**Effect of added Hsp16.2 on insoluble proteins of heated C. elegans lysate [1-179 of 358]**

Whole-worm lysate from Caenorhabditis elegans lacking Hsp17 was heated at 37 °C for 90 minutes with or without recombinant Hsp16.2, and the insoluble pellet was collected. Hsp16.2 is a heat-inducible small heat shock protein of the nematode. In this study it was produced in bacteria as insoluble inclusion bodies and refolded before use.

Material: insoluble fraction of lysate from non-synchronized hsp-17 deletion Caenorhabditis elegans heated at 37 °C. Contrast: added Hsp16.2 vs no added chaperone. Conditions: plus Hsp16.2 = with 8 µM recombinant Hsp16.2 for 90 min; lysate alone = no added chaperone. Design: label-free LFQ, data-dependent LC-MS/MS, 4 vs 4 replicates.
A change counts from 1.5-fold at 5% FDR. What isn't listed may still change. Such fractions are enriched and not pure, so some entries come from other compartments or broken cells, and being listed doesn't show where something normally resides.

Of 2496 proteins tested, 222 were higher and 136 lower in “plus Hsp16.2” than in “lysate alone”.

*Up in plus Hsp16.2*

| symbol | description | fold | replicates agreeing | q |
| --- | --- | --- | --- | --- |
| npp-21 | Nuclear Pore complex Protein | 29-fold | 2/2 | 3e-05 |
| bicd-1 | Protein bicaudal D homolog | 22-fold | 4/4 | 0.02 |
| tni-4 | Troponin I 4 | 15-fold | 4/4 | 0.0002 |
| larp-1 | La-related protein 1 | 13-fold | 4/4 | 0.0006 |
| rpl-39 | Large ribosomal subunit protein eL39 | 11-fold | 4/4 | 0.003 |
| lst-4 | Sorting nexin lst-4 | 10-fold | 2/2 | 0.002 |
| dkc-1 | Putative H/ACA ribonucleoprotein complex subunit 4 | 9.7-fold | 4/4 | 0.0001 |
| rrsr-1 | Ribosome biogenesis regulatory protein homolog | 9.7-fold | 4/4 | 4e-05 |
| K12H4.3 | Ribosome biogenesis protein BRX1 homolog | 9.5-fold | 4/4 | 0.0003 |
| CELE_F49E2.5 | Nucleolar protein 16 | 8.7-fold | 4/4 | 3e-05 |
| nsun-1 | 26S rRNA (cytosine-C(5))-methyltransferase nsun-1 | 8-fold | 4/4 | 0.002 |
| mrps-9 | Small ribosomal subunit protein uS9m | 7.3-fold | 4/4 | 0.0003 |
| cgp-1 | GTP-binding protein cgp-1 | 6.8-fold | 4/4 | 9e-05 |
| C53H9.2 | CP-type G domain-containing protein | 6.7-fold | 4/4 | 0.0008 |
| Y54E10A.10 | Ribosome production factor 2 homolog | 6.5-fold | 4/4 | 0.006 |
| ddx-27 | RNA helicase | 6.2-fold | 4/4 | 0.001 |
| C04F12.1 | Piwi domain-containing protein | 5.9-fold | 4/4 | 0.002 |
| hsr-9 | Protein hsr-9 | 5.5-fold | 4/4 | 0.0006 |
| rpl-23A.2 | Large ribosomal subunit protein uL23B | 5.3-fold | 4/4 | 2e-05 |
| mrps-31 | Small ribosomal subunit protein mS31 | 5.3-fold | 4/4 | 0.0002 |
| ZK512.2 | Probable ATP-dependent RNA helicase DDX55 homolog | 5.1-fold | 4/4 | 0.0002 |
| hrpr-1 | Heterogeneous nuclear RibonucleoProtein (HnRNP) R homolog | 5-fold | 4/4 | 0.0009 |
| rpl-22 | Large ribosomal subunit protein eL22 | 5-fold | 4/4 | 4e-05 |
| rpl-23A.1 | Large ribosomal subunit protein uL23A | 4.9-fold | 4/4 | 2e-05 |
| rpl-27 | Large ribosomal subunit protein eL27 | 4.9-fold | 4/4 | 0.0009 |
| rpl-13 | Large ribosomal subunit protein eL13 | 4.9-fold | 4/4 | 0.0006 |
| rpl-24 | Large ribosomal subunit protein eL24 | 4.9-fold | 4/4 | 9e-05 |
| rpl-15 | Large ribosomal subunit protein eL15 | 4.7-fold | 4/4 | 3e-05 |
| rpl-36A | Large ribosomal subunit protein eL42 | 4.7-fold | 4/4 | 0.002 |
| rpl-30 | 60S ribosomal protein L30 | 4.7-fold | 4/4 | 0.0005 |
| rpl-7A | Large ribosomal subunit protein eL8 | 4.6-fold | 4/4 | 2e-05 |
| CELE_F53F4.11 | Ribosomal L1 domain-containing protein | 4.5-fold | 4/4 | 0.001 |
| lpd-7 | Pescadillo homolog | 4.5-fold | 4/4 | 0.004 |
| CELE_F13C5.2 | Bromo domain-containing protein | 4.5-fold | 4/4 | 0.0003 |
| rpl-29 | 60S ribosomal protein L29 | 4.5-fold | 3/3 | 0.002 |
| mrps-22 | Mitochondrial Ribosomal Protein, Small | 4.4-fold | 4/4 | 0.002 |
| dnj-11 | DnaJ homolog subfamily C member 2 | 4.4-fold | 4/4 | 0.0005 |
| CELE_Y37E3.8 | 60S ribosomal protein L27a | 4.4-fold | 4/4 | 2e-05 |
| rpl-7 | Large ribosomal subunit protein uL30 | 4.4-fold | 4/4 | 2e-05 |
| rpl-4 | Large ribosomal subunit protein uL4 | 4.3-fold | 4/4 | 3e-05 |
| rpl-32 | 60S ribosomal protein L32 | 4.3-fold | 4/4 | 4e-05 |
| rps-11 | 40S ribosomal protein S11 | 4.3-fold | 4/4 | 0.0004 |
| rps-23 | Small ribosomal subunit protein uS12 | 4.3-fold | 4/4 | 0.001 |
| rpl-26 | Large ribosomal subunit protein uL24 | 4.2-fold | 4/4 | 0.0001 |
| hrpu-2 | Heterogeneous nuclear RibonucleoProtein U | 4.2-fold | 4/4 | 0.002 |
| rpl-17 | Large ribosomal subunit protein uL22 | 4.2-fold | 4/4 | 5e-05 |
| ddx-17 | RNA helicase | 4.2-fold | 4/4 | 0.0005 |
| prp-8 | Pre-mRNA-splicing factor 8 homolog | 4.1-fold | 4/4 | 0.0004 |
| nsun-2 | tRNA (cytosine(34)-C(5))-methyltransferase | 4.1-fold | 4/4 | 0.0006 |
| rpl-35 | Large ribosomal subunit protein uL29 | 4.1-fold | 4/4 | 0.001 |
| aly-1 | FoP_duplication domain-containing protein | 4.1-fold | 4/4 | 0.0006 |
| rpl-11.2 | Large ribosomal subunit protein uL5B | 4-fold | 4/4 | 2e-05 |
| rpl-37.2 | Large ribosomal subunit protein eL37 | 4-fold | 4/4 | 9e-05 |
| gbf-1 | Golgi-specific brefeldin A-resistance guanine nucleotide exchange factor 1 homolog | 4-fold | 4/4 | 0.02 |
| rpl-8 | Large ribosomal subunit protein uL2 | 3.9-fold | 4/4 | 3e-05 |
| rpl-34 | 60S ribosomal protein L34 | 3.9-fold | 4/4 | 2e-05 |
| rpl-10L | Large ribosomal subunit protein uL16 | 3.9-fold | 4/4 | 0.0002 |
| unc-27 | Troponin I 2 | 3.9-fold | 4/4 | 0.0002 |
| CELE_Y82E9BR.18 | Nuclear export mediator factor NEMF | 3.9-fold | 4/4 | 0.001 |
| dip-2 | DMAP-interaction domain-containing protein | 3.8-fold | 4/4 | 0.008 |
| C17G10.1 | uS12 prolyl 3-hydroxylase | 3.8-fold | 4/4 | 0.002 |
| nucl-1 | Nucleolin homolog 1 | 3.8-fold | 4/4 | 0.0009 |
| let-630 | Small ribosomal subunit protein mS39 | 3.8-fold | 4/4 | 0.0001 |
| rps-26 | Small ribosomal subunit protein eS26 | 3.7-fold | 4/4 | 2e-05 |
| aly-2 | FoP_duplication domain-containing protein | 3.7-fold | 4/4 | 0.02 |
| rpl-13A | Large ribosomal subunit protein uL13 | 3.7-fold | 4/4 | 4e-05 |
| rps-6 | Small ribosomal subunit protein eS6 | 3.7-fold | 4/4 | 8e-05 |
| CELE_F53F1.3 | Aldo_ket_red domain-containing protein | 3.7-fold | 4/4 | 0.03 |
| rpl-3 | Large ribosomal subunit protein uL3 | 3.6-fold | 4/4 | 2e-05 |
| rps-16 | Small ribosomal subunit protein uS9 | 3.6-fold | 4/4 | 3e-05 |
| rps-8 | Small ribosomal subunit protein eS8 | 3.6-fold | 4/4 | 1e-05 |
| rpl-18 | Large ribosomal subunit protein eL18 | 3.5-fold | 4/4 | 0.0005 |
| rps-25 | Small ribosomal subunit protein eS25 | 3.5-fold | 4/4 | 0.0001 |
| cdr-6 | CaDmium Responsive | 3.5-fold | 4/4 | 0.01 |

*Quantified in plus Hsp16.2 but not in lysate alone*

| gene name | protein | replicates detected |
| --- | --- | --- |
| C27F2.10 | PCI domain-containing protein 2 homolog | 4/4 |
| rbm-34 | RNA Binding Motif protein homolog | 4/4 |
| ekl-4 | DNA methyltransferase 1-associated protein 1 | 4/4 |
| hil-5/hil-6 | Histone H1.5 | 4/4 |
| C25H3.11 | Ricin B-type lectin domain-containing protein | 4/4 |
| let-716 | rRNA biogenesis protein RRP5 | 4/4 |
| rrp-8 | Ribosomal RNA-processing protein 8 | 4/4 |
| gck-4 | Protein kinase domain-containing protein | 4/4 |
| nol-10 | NUC153 domain-containing protein | 4/4 |
| trip-4 | ASC-1 | 4/4 |
| vms-1 | tRNA endonuclease vms-1 | 4/4 |
| rfip-2 | FIP-RBD domain-containing protein | 4/4 |
| CELE_Y55F3BR.1 | ATP-dependent RNA helicase DDX1 | 4/4 |

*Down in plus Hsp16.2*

| gene | description | fold | replicates agreeing | q |
| --- | --- | --- | --- | --- |
| pes-9 | M20_dimer domain-containing protein | 6.4-fold | 4/4 | 0.004 |
| C07D8.6 | Aldo_ket_red domain-containing protein | 5.4-fold | 2/2 | 0.03 |
| CELE_Y38F2AR.12 | Hydantoinase_B domain-containing protein | 5.4-fold | 4/4 | 0.0004 |
| pcn-1 | Proliferating cell nuclear antigen | 5.3-fold | 4/4 | 0.008 |
| vha-9 | Probable V-type proton ATPase subunit F | 4.8-fold | 4/4 | 0.005 |
| cysl-3 | Cysteine synthase 3 | 4.7-fold | 4/4 | 0.04 |
| CELE_T05H10.1 | USP domain-containing protein | 4.1-fold | 3/3 | 0.02 |
| dpf-4 | Acyl-peptide hydrolase | 4.1-fold | 4/4 | 0.005 |
| agl-1 | 4-alpha-glucanotransferase | 4.1-fold | 4/4 | 0.002 |
| gmps-1 | Probable GMP synthase [glutamine-hydrolyzing] | 3.9-fold | 4/4 | 0.05 |
| T19H12.2 | Acidic leucine-rich nuclear phosphoprotein 32-related protein 2 | 3.9-fold | 4/4 | 0.01 |
| txl-1 | ThioredoXin-Like | 3.9-fold | 2/2 | 0.01 |
| tpp-2 | Tripeptidyl-peptidase 2 | 3.7-fold | 4/4 | 0.002 |
| ppfr-2 | Protein Phosphatase Four Regulatory subunit | 3.7-fold | 2/2 | 0.02 |
| erp-44.1 | Thioredoxin domain-containing protein | 3.7-fold | 4/4 | 0.01 |
| vit-1 | Vitellogenin-1 | 3.7-fold | 3/3 | 0.05 |
| dhp-2 | Dihydropyrimidinase 2 | 3.6-fold | 3/3 | 0.004 |
| usp-5 | Ubiquitin carboxyl-terminal hydrolase | 3.6-fold | 4/4 | 0.0002 |
| klc-2 | Kinesin light chain | 3.4-fold | 4/4 | 0.02 |
| pph-5 | Serine/threonine-protein phosphatase 5 | 3.3-fold | 4/4 | 0.006 |
| CELE_T13H5.4 | Matrin-type domain-containing protein | 3.3-fold | 4/4 | 0.03 |
| F57B9.1 | Putative pyridoxamine 5'-phosphate oxidase | 3.2-fold | 3/3 | 0.04 |
| CELE_M142.5 | AD domain-containing protein | 3.2-fold | 4/4 | 0.03 |
| C50F4.16 | Nudix hydrolase domain-containing protein | 3.2-fold | 3/3 | 0.03 |
| wdr-4 | tRNA (guanine-N(7)-)-methyltransferase non-catalytic subunit | 3.1-fold | 4/4 | 0.03 |
| did-2 | Doa4-Independent Degradation, homologous to yeast Did2 | 3.1-fold | 4/4 | 0.001 |
| dnj-16 | J domain-containing protein | 3.1-fold | 4/4 | 0.03 |
| sds-22 | Protein phosphatase 1 regulatory subunit SDS22 homolog | 3.1-fold | 4/4 | 0.05 |
| ula-1 | NEDD8-activating enzyme E1 regulatory subunit | 3-fold | 4/4 | 0.02 |
| C27H6.8 | MYG1 protein C27H6.8 | 3-fold | 4/4 | 0.03 |
| unc-104 | Kinesin-like protein unc-104 | 3-fold | 4/4 | 0.02 |
| math-33 | Ubiquitin carboxyl-terminal hydrolase 7 | 3-fold | 4/4 | 0.0004 |
| C01B10.3 | Endonuclease/exonuclease/phosphatase family protein | 3-fold | 2/2 | 0.03 |
| C45G9.5 | Uncharacterized protein C45G9.5 | 2.9-fold | 4/4 | 0.01 |
| pcyt-1 | Putative choline-phosphate cytidylyltransferase | 2.9-fold | 4/4 | 0.03 |
| CELE_K12C11.1 | AMP_N domain-containing protein | 2.8-fold | 4/4 | 0.01 |
| CELE_Y38E10A.17 | DUF3945 domain-containing protein | 2.8-fold | 4/4 | 0.008 |
| ctsa-1.1 | Serine carboxypeptidase ctsa-1.1 | 2.7-fold | 4/4 | 0.04 |
| gars-1 | Glycine--tRNA ligase | 2.7-fold | 4/4 | 0.02 |
| uba-1 | UBA_e1_C domain-containing protein | 2.7-fold | 4/4 | 4e-05 |
| pfd-5 | Probable prefoldin subunit 5 | 2.7-fold | 4/4 | 0.02 |
| nova-1 | KH domain-containing protein | 2.7-fold | 4/4 | 0.0007 |
| gpi-1 | Glucose-6-phosphate isomerase | 2.6-fold | 4/4 | 0.0003 |
| C18B2.5 | G domain-containing protein | 2.6-fold | 4/4 | 0.002 |
| prdx-6 | Thioredoxin domain-containing protein | 2.6-fold | 4/4 | 0.02 |
| pas-5 | Proteasome subunit alpha type-5 | 2.5-fold | 4/4 | 0.002 |
| srrt-1 | Serrate RNA effector molecule homolog | 2.5-fold | 4/4 | 0.01 |
| dhs-14 | DeHydrogenases, Short chain | 2.5-fold | 4/4 | 0.003 |
| prmt-1 | Protein arginine N-methyltransferase 1 | 2.4-fold | 4/4 | 0.004 |
| CELE_Y22D7AL.10 | 10 kDa heat shock protein, mitochondrial | 2.4-fold | 4/4 | 0.02 |
| alh-9 | Putative aldehyde dehydrogenase family 7 member A1 homolog | 2.3-fold | 4/4 | 0.02 |
| gsr-1 | Glutathione reductase, mitochondrial | 2.3-fold | 3/3 | 0.04 |
| aars-2 | Alanine--tRNA ligase, cytoplasmic | 2.3-fold | 4/4 | 0.0009 |
| cct-2 | T-complex protein 1 subunit beta | 2.3-fold | 4/4 | 0.0002 |
| CELE_F44E7.4 | Insulin-degrading enzyme | 2.3-fold | 4/4 | 0.008 |
| aman-2 | Alpha-mann_mid domain-containing protein | 2.3-fold | 3/3 | 0.03 |
| CELE_T12A2.1 | Probable imidazolonepropionase | 2.3-fold | 4/4 | 0.02 |
| pcyt-2.1 | CTP_transf_like domain-containing protein | 2.3-fold | 4/4 | 0.01 |
| clp-7 | Calpain catalytic domain-containing protein | 2.3-fold | 4/4 | 0.002 |
| mvk-1 | MeValonate Kinase | 2.3-fold | 4/4 | 0.008 |
| dpf-3 | Dipeptidyl Peptidase Four (IV) family | 2.3-fold | 4/4 | 0.008 |
| ipgm-1 | 2,3-bisphosphoglycerate-independent phosphoglycerate mutase | 2.2-fold | 4/4 | 0.003 |
| dcs-1 | m7GpppX diphosphatase | 2.2-fold | 4/4 | 0.05 |
| rplp-1 | Large ribosomal subunit protein P1 | 2.2-fold | 4/4 | 0.04 |
| snap-29 | Soluble NSF attachment protein 29 | 2.2-fold | 4/4 | 0.01 |
| dpyd-1 | Dihydropyrimidine dehydrogenase [NADP(+)] | 2.2-fold | 4/4 | 0.0008 |
| gana-1 | Alpha-galactosidase | 2.1-fold | 4/4 | 0.02 |
| CELE_F17A9.4 | Oxidored_FMN domain-containing protein | 2.1-fold | 4/4 | 0.02 |
| emb-5 | Suppressor of Ty 6 homolog | 2.1-fold | 4/4 | 0.02 |
| tln-1 | Talin | 2.1-fold | 4/4 | 0.01 |
| ech-4 | ACB domain-containing protein | 2.1-fold | 4/4 | 0.05 |
| stdh-1 | Putative steroid dehydrogenase 1 | 2.1-fold | 4/4 | 0.05 |
| tkt-1 | Transket_pyr domain-containing protein | 2.1-fold | 4/4 | 0.001 |
| C07A12.7 | GAT domain-containing protein | 2-fold | 4/4 | 0.03 |

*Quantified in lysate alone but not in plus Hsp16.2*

| symbol | protein name | replicates detected |
| --- | --- | --- |
| CELE_F15B9.10 | TPM domain-containing protein | 4/4 |
| herc-1 | HECT domain-containing protein | 4/4 |
| CELE_Y75B8A.7 | U3 small nucleolar ribonucleoprotein protein MPP10 | 4/4 |
| mlc-5 | Myosin-2 essential light chain | 4/4 |
| cah-6 | Carbonic anhydrase | 4/4 |
| pes-4 | Patterned Expression Site | 4/4 |
| cyn-5 | Peptidyl-prolyl cis-trans isomerase 5 | 4/4 |
| wrt-2 | WaRThog (Hedgehog-like family) | 4/4 |
| gly-8 | Probable N-acetylgalactosaminyltransferase 8 | 4/4 |
| K07C11.7 | UPF0046 protein K07C11.7 | 4/4 |
| trpp-3 | Trafficking protein particle complex subunit 3 homolog | 4/4 |
| epn-1 | ENTH domain-containing protein | 4/4 |
| CELE_T16G1.7 | CHK domain-containing protein | 4/4 |
| cbs-1 | Cystathionine beta-synthase cbs-1 | 4/4 |
| gyf-1 | GYF domain-containing protein gyf-1 | 4/4 |
| arx-7 | Actin-related protein 2/3 complex subunit 5 | 4/4 |
| vps-15 | Non-specific serine/threonine protein kinase | 4/4 |
| nlt-1 | Non-specific lipid-transfer protein-like 1 | 4/4 |

Large-subunit ribosomal proteins, among them eL22, eL27, eL13, eL24 and eL15, rise about fivefold in the pellet with Hsp16.2. Ribosome biogenesis and nucleolar factors rise with them, including dyskerin, BRX1, NOP16 and the rRNA methyltransferase NSUN-1. This points to ribonucleoprotein particles sedimenting together with Hsp16.2.